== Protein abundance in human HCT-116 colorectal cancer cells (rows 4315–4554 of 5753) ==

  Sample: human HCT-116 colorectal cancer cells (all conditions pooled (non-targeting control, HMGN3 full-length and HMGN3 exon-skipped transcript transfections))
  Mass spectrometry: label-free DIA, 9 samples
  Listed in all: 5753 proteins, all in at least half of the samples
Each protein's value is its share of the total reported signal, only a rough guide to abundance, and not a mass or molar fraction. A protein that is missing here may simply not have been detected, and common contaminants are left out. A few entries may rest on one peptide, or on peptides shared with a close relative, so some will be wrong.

rank	gene	protein	share (ppm)
4315	DCAF8	DDB1- and CUL4-associated factor 8	17
4316	PHKG2	Phosphorylase b kinase gamma catalytic chain, liver/testis isoform	16
4317	CIZ1	Cip1-interacting zinc finger protein	16
4318	MIER1	Mesoderm induction early response protein 1	16
4319	UTP23	rRNA-processing protein UTP23 homolog	16
4320	GOLIM4	Golgi integral membrane protein 4	16
4321	GOLT1B	Vesicle transport protein GOT1B	16
4322	SLC38A1	Sodium-coupled neutral amino acid symporter 1	16
4323	MAOA	Amine oxidase [flavin-containing] A	16
4324	EHBP1	EH domain-binding protein 1	16
4325	SLC6A6	Sodium- and chloride-dependent taurine transporter	16
4326	MYCBP2	E3 ubiquitin-protein ligase MYCBP2	16
4327	RECQL4	ATP-dependent DNA helicase Q4	16
4328	ANO6	Anoctamin-6	16
4329	ATR	Serine/threonine-protein kinase ATR	16
4330	SFXN4	Sideroflexin-4	16
4331	CBX4	E3 SUMO-protein ligase CBX4	16
4332	ATF7	Cyclic AMP-dependent transcription factor ATF-7	16
4333	AGPAT4	1-acyl-sn-glycerol-3-phosphate acyltransferase delta	16
4334	VPS51	Vacuolar protein sorting-associated protein 51 homolog	16
4335	FAM83G	Protein FAM83G	16
4336	DDR1	Epithelial discoidin domain-containing receptor 1	16
4337	GOLPH3L	Golgi phosphoprotein 3-like	16
4338	AJUBA	LIM domain-containing protein ajuba	16
4339	SIRT1	NAD-dependent protein deacetylase sirtuin-1	16
4340	TNFRSF6B	Tumor necrosis factor receptor superfamily member 6B	16
4341	SMARCD1	SWI/SNF-related matrix-associated actin-dependent regulator of chromatin subfamily D member 1	16
4342	MED21	Mediator of RNA polymerase II transcription subunit 21	16
4343	PLOD2	Procollagen-lysine,2-oxoglutarate 5-dioxygenase 2	16
4344	SELENON	Selenoprotein N	16
4345	SERINC1	Serine incorporator 1	16
4346	CHMP6	Charged multivesicular body protein 6	16
4347	NUF2	Kinetochore protein Nuf2	16
4348	ANAPC5	Anaphase-promoting complex subunit 5	16
4349	FBXO28	F-box only protein 28	16
4350	TCF20	Transcription factor 20	16
4351	MUTYH	Adenine DNA glycosylase	16
4352	TRAPPC5	Trafficking protein particle complex subunit 5	16
4353	BORCS5	BLOC-1-related complex subunit 5	16
4354	TOP2B	DNA topoisomerase 2-beta	16
4355	UBAP1	Ubiquitin-associated protein 1	16
4356	TCEAL4	Transcription elongation factor A protein-like 4	16
4357	ATG4B	Cysteine protease ATG4B	16
4358	SELENOM	Selenoprotein M	16
4359	MOB4	MOB-like protein phocein	16
4360	THAP11	THAP domain-containing protein 11	16
4361	CEP85	Centrosomal protein of 85 kDa	16
4362	TMEM51	Transmembrane protein 51	16
4363	ZMYM3	Zinc finger MYM-type protein 3	16
4364	FAM177A1	Protein FAM177A1	16
4365	LAMB2	Laminin subunit beta-2	16
4366	MED13L	Mediator of RNA polymerase II transcription subunit 13-like	16
4367	AMPD3	AMP deaminase 3	16
4368	UNK	RING finger protein unkempt homolog	16
4369	UNC119	Protein unc-119 homolog A	16
4370	RPTOR	Regulatory-associated protein of mTOR	16
4371	MANBA	Beta-mannosidase	16
4372	WASHC4	WASH complex subunit 4	16
4373	TIMM29	Mitochondrial import inner membrane translocase subunit Tim29	16
4374	WASHC5	WASH complex subunit 5	16
4375	CNEP1R1	Nuclear envelope phosphatase-regulatory subunit 1	16
4376	TBC1D24	TBC1 domain family member 24	16
4377	ZNF592	Zinc finger protein 592	16
4378	CTSC	Dipeptidyl peptidase 1	16
4379	TAF4	Transcription initiation factor TFIID subunit 4	16
4380	TP53RK	EKC/KEOPS complex subunit TP53RK	16
4381	USP47	Ubiquitin carboxyl-terminal hydrolase 47	16
4382	SNRPE	Small nuclear ribonucleoprotein E	16
4383	MRPL20	Large ribosomal subunit protein bL20m	16
4384	NUDT16L1	Tudor-interacting repair regulator protein	16
4385	MKRN2	E3 ubiquitin-protein ligase makorin-2	16
4386	QSOX2	Sulfhydryl oxidase 2	16
4387	SRSF8	Serine/arginine-rich splicing factor 8	16
4388	BCAS3	BCAS3 microtubule associated cell migration factor	16
4389	ZBTB21	Zinc finger and BTB domain-containing protein 21	16
4390	FBXW11	F-box/WD repeat-containing protein 11	16
4391	PKN3	Serine/threonine-protein kinase N3	16
4392	FADD	FAS-associated death domain protein	16
4393	PPM1B	Protein phosphatase 1B	16
4394	MCM3AP	Germinal-center associated nuclear protein	16
4395	ZMYND11	Zinc finger MYND domain-containing protein 11	16
4396	ZDHHC20	Palmitoyltransferase ZDHHC20	16
4397	TUT7	Terminal uridylyltransferase 7	16
4398	DMAC2	Distal membrane-arm assembly complex protein 2	16
4399	CREBBP	CREB-binding protein	16
4400	TAF6L	TAF6-like RNA polymerase II p300/CBP-associated factor-associated factor 65 kDa subunit 6L	16
4401	PAAF1	Proteasomal ATPase-associated factor 1	16
4402	NFRKB	Nuclear factor related to kappa-B-binding protein	16
4403	SLC30A1	Proton-coupled zinc antiporter SLC30A1	16
4404	PHF2	Lysine-specific demethylase PHF2	16
4405	ELP5	Elongator complex protein 5	16
4406	SPG7	Mitochondrial inner membrane m-AAA protease component paraplegin	16
4407	PHLDB1	Pleckstrin homology-like domain family B member 1	15
4408	TADA3	Transcriptional adapter 3	15
4409	FAS	Tumor necrosis factor receptor superfamily member 6	15
4410	CDC42BPA	Serine/threonine-protein kinase MRCK alpha	15
4411	PKN1	Serine/threonine-protein kinase N1	15
4412	ISCA1	Iron-sulfur cluster assembly 1 homolog, mitochondrial	15
4413	COMMD6	COMM domain-containing protein 6	15
4414	PISD	Phosphatidylserine decarboxylase proenzyme, mitochondrial	15
4415	NSD2	Histone-lysine N-methyltransferase NSD2	15
4416	GEMIN2	Gem-associated protein 2	15
4417	BAG5	BAG family molecular chaperone regulator 5	15
4418	RNF213	E3 ubiquitin-protein ligase RNF213	15
4419	STAG1	Cohesin subunit SA-1	15
4420	MED12	Mediator of RNA polymerase II transcription subunit 12	15
4421	ABHD16A	Phosphatidylserine lipase ABHD16A	15
4422	POLA1	DNA polymerase alpha catalytic subunit	15
4423	MICU1	Calcium uptake protein 1, mitochondrial	15
4424	STX17	Syntaxin-17	15
4425	NT5C3B	7-methylguanosine phosphate-specific 5'-nucleotidase	15
4426	ZCCHC4	rRNA N(6)-adenosine-methyltransferase ZCCHC4	15
4427	USP24	Ubiquitin carboxyl-terminal hydrolase 24	15
4428	NRBF2	Nuclear receptor-binding factor 2	15
4429	SRP19	Signal recognition particle 19 kDa protein	15
4430	ALDH5A1	Succinate-semialdehyde dehydrogenase, mitochondrial	15
4431	ERICH1	Glutamate-rich protein 1	15
4432	ARFGAP3	ADP-ribosylation factor GTPase-activating protein 3	15
4433	VAMP2	Vesicle-associated membrane protein 2	15
4434	SCML2	Sex comb on midleg-like protein 2	15
4435	TJAP1	Tight junction-associated protein 1	15
4436	GOLGA1	Golgin subfamily A member 1	15
4437	RBPJ	Recombining binding protein suppressor of hairless	15
4438	TMEM106B	Transmembrane protein 106B	15
4439	RAB11FIP5	Rab11 family-interacting protein 5	15
4440	TUBG1	Tubulin gamma-1 chain	15
4441	WASHC3	WASH complex subunit 3	15
4442	CHD1	Chromodomain-helicase-DNA-binding protein 1	15
4443	OTULIN	Ubiquitin thioesterase otulin	15
4444	MPZL2	Myelin protein zero-like protein 2	15
4445	HDAC6	Protein deacetylase HDAC6	15
4446	PARS2	Probable proline--tRNA ligase, mitochondrial	15
4447	ANKRD40	Ankyrin repeat domain-containing protein 40	15
4448	TTC38	Tetratricopeptide repeat protein 38	15
4449	WDR48	WD repeat-containing protein 48	15
4450	INPP5F	Phosphatidylinositide phosphatase SAC2	15
4451	POLE4	DNA polymerase epsilon subunit 4	15
4452	GTPBP8	GTP-binding protein 8	15
4453	SQLE	Squalene monooxygenase	15
4454	PLEKHA5	Pleckstrin homology domain-containing family A member 5	15
4455	MIB1	E3 ubiquitin-protein ligase MIB1	15
4456	DGKA	Diacylglycerol kinase alpha	15
4457	HMMR	Hyaluronan mediated motility receptor	15
4458	NGRN	Neugrin	15
4459	ACP2	Lysosomal acid phosphatase	15
4460	POMGNT2	Protein O-linked-mannose beta-1,4-N-acetylglucosaminyltransferase 2	15
4461	SPC25	Kinetochore protein Spc25	15
4462	NDUFAF1	Complex I intermediate-associated protein 30, mitochondrial	15
4463	ZNF574	Zinc finger protein 574	15
4464	Chymotrypsinogen		15
4465	HMGN5	High mobility group nucleosome-binding domain-containing protein 5	15
4466	ATG16L1	Autophagy-related protein 16-1	15
4467	SEC61G	Protein transport protein Sec61 subunit gamma	15
4468	MYORG	Myogenesis-regulating glycosidase	15
4469	NIPA1	Magnesium transporter NIPA1	15
4470	MAN1A2	Mannosyl-oligosaccharide 1,2-alpha-mannosidase IB	15
4471	VAMP7	Vesicle-associated membrane protein 7	15
4472	APOL2	Apolipoprotein L2	15
4473	HJURP	Holliday junction recognition protein	15
4474	DVL2	Segment polarity protein dishevelled homolog DVL-2	15
4475	BIRC6	Dual E2 ubiquitin-conjugating enzyme/E3 ubiquitin-protein ligase BIRC6	15
4476	GNPDA2	Glucosamine-6-phosphate deaminase 2	15
4477	TM7SF2	Delta(14)-sterol reductase TM7SF2	15
4478	AMZ2	Archaemetzincin-2	15
4479	ANKFY1	Rabankyrin-5	15
4480	SIPA1L3	Signal-induced proliferation-associated 1-like protein 3	15
4481	RREB1	Ras-responsive element-binding protein 1	15
4482	AKAP13	A-kinase anchor protein 13	15
4483	RNF5	E3 ubiquitin-protein ligase RNF5	15
4484	ZDHHC6	Palmitoyltransferase ZDHHC6	15
4485	CHCHD1	Small ribosomal subunit protein mS37	15
4486	TRAPPC2L	Trafficking protein particle complex subunit 2-like protein	15
4487	AVL9	Late secretory pathway protein AVL9 homolog	15
4488	OXSM	3-oxoacyl-[acyl-carrier-protein] synthase, mitochondrial	15
4489	LAMTOR5	Ragulator complex protein LAMTOR5	15
4490	F3	Tissue factor	15
4491	BCAR3	Breast cancer anti-estrogen resistance protein 3	15
4492	MLST8	Target of rapamycin complex subunit LST8	15
4493	TSR3	18S rRNA aminocarboxypropyltransferase	15
4494	METTL5	rRNA N(6)-adenosine-methyltransferase METTL5	15
4495	AHCYL2	Adenosylhomocysteinase 3	15
4496	SHKBP1	SH3KBP1-binding protein 1	14
4497	EPHB4	Ephrin type-B receptor 4	14
4498	CTNNBIP1	Beta-catenin-interacting protein 1	14
4499	C14orf119	Uncharacterized protein C14orf119	14
4500	PCSK9	Proprotein convertase subtilisin/kexin type 9	14
4501	KDM3A	Lysine-specific demethylase 3A	14
4502	HECTD3	E3 ubiquitin-protein ligase HECTD3	14
4503	VRK2	Serine/threonine-protein kinase VRK2	14
4504	ARAP1	Arf-GAP with Rho-GAP domain, ANK repeat and PH domain-containing protein 1	14
4505	TRAFD1	TRAF-type zinc finger domain-containing protein 1	14
4506	UBL7	Ubiquitin-like protein 7	14
4507	AP1S3	AP-1 complex subunit sigma-3	14
4508	PRXL2B	Prostamide/prostaglandin F synthase	14
4509	PXMP2	Peroxisomal membrane protein 2	14
4510	RBSN	Rabenosyn-5	14
4511	UBA5	Ubiquitin-like modifier-activating enzyme 5	14
4512	IFIT5	Interferon-induced protein with tetratricopeptide repeats 5	14
4513	MMP15	Matrix metalloproteinase-15	14
4514	UCKL1	Uridine-cytidine kinase-like 1	14
4515	NKAP	NF-kappa-B-activating protein	14
4516	MAEA	E3 ubiquitin-protein transferase MAEA	14
4517	TBC1D9B	TBC1 domain family member 9B	14
4518	DCAKD	Dephospho-CoA kinase domain-containing protein	14
4519	RAI14	Ankycorbin	14
4520	NCOA3	Nuclear receptor coactivator 3	14
4521	PDZD8	PDZ domain-containing protein 8	14
4522	PEX19	Peroxisomal biogenesis factor 19	14
4523	YIPF4	Protein YIPF4	14
4524	UPF2	Regulator of nonsense transcripts 2	14
4525	FAM133B	Protein FAM133B	14
4526	NDUFAF7	Protein arginine methyltransferase NDUFAF7, mitochondrial	14
4527	ERCC1	DNA excision repair protein ERCC-1	14
4528	AFF4	AF4/FMR2 family member 4	14
4529	NUDT15	Nucleotide triphosphate diphosphatase NUDT15	14
4530	SPDL1	Protein Spindly	14
4531	SARG	Specifically androgen-regulated gene protein	14
4532	COL12A1	Collagen alpha-1(XII) chain	14
4533	FARS2	Phenylalanine--tRNA ligase, mitochondrial	14
4534	TBC1D17	TBC1 domain family member 17	14
4535	RSAD1	Radical S-adenosyl methionine domain-containing protein 1, mitochondrial	14
4536	L1CAM	Neural cell adhesion molecule L1	14
4537	SIRT3	NAD-dependent protein deacetylase sirtuin-3, mitochondrial	14
4538	WDR76	WD repeat-containing protein 76	14
4539	TIMM23	Mitochondrial import inner membrane translocase subunit Tim23	14
4540	MECP2	Methyl-CpG-binding protein 2	14
4541	DHX36	ATP-dependent DNA/RNA helicase DHX36	14
4542	FMC1	Protein FMC1 homolog	14
4543	MAP2K7	Dual specificity mitogen-activated protein kinase kinase 7	14
4544	VPS16	Vacuolar protein sorting-associated protein 16 homolog	14
4545	HRAS	GTPase HRas	14
4546	PRKRIP1	PRKR-interacting protein 1	14
4547	PRPF18	Pre-mRNA-splicing factor 18	14
4548	PPIP5K2	Inositol hexakisphosphate and diphosphoinositol-pentakisphosphate kinase 2	14
4549	RNASEH2C	Ribonuclease H2 subunit C	14
4550	ATG12	Ubiquitin-like protein ATG12	14
4551	TMEM87A	Transmembrane protein 87A	14
4552	DPH5	Diphthine methyl ester synthase	14
4553	TAB1	TGF-beta-activated kinase 1 and MAP3K7-binding protein 1	14
4554	PSMB9	Proteasome subunit beta type-9	14